Title: Ras85D, Ras-like protein 1, Drosophila melanogaster

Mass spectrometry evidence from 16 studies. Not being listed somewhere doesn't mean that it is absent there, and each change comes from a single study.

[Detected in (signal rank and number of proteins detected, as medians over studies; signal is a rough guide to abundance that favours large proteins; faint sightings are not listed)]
  prepupa [no. 960 of 6900 (1 study)]
  head [no. 810 of 4600 (4 studies, 590 to 1400)]
  S2R+ cells [no. 1100 of 4200 (1 study)]
  midgut [no. 860 of 2400 (1 study)]
  whole body [no. 1500 of 4900 (2 studies, 1400 to 1500)]
  female reproductive tract [no. 940 of 1700 (1 study)]
  flight muscle [no. 1300 of 2200 (1 study)]
  embryo [no. 1100 of 1600 (1 study)]
  testis [no. 2600 of 5700 (1 study)]

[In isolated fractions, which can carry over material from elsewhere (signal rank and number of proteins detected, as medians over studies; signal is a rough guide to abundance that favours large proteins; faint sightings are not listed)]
  S2 cells, lipid droplets [no. 270 of 4100 (1 study)]
  L2-4 cells, final pellet [no. 340 of 3300 (1 study)]
  L2-4 cells, soluble nuclear extract [no. 430 of 3800 (1 study)]
  L2-4 cells, membranes [no. 500 of 3900 (1 study)]
  L2-4 cells, chromatin [no. 620 of 3400 (1 study)]
  brain, mitochondria [no. 510 of 2000 (1 study)]
  L2-4 cells, cytoplasm [no. 700 of 3300 (1 study)]
  Kc167 cells, nucleus [no. 780 of 3600 (1 study)]